**IRF6 (Interferon regulatory factor 6), Sus scrofa [E9LK28]**

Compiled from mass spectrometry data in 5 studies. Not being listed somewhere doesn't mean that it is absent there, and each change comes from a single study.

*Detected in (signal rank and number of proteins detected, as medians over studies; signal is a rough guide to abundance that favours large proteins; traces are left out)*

- pancreatic ductal organoids — #1800 of 8300 (1 study)
- duodenum — #1300 of 3500 (1 study)
- ileum — #1300 of 3300 (1 study)
- stomach fundus — #1400 of 2400 (1 study)
- jejunum — #2000 of 3500 (1 study)
- endometrium — #3500 of 5100 (1 study)
- anterior pituitary cells — #4100 of 6400 (1 study)
- pancreas — #4600 of 6900 (1 study)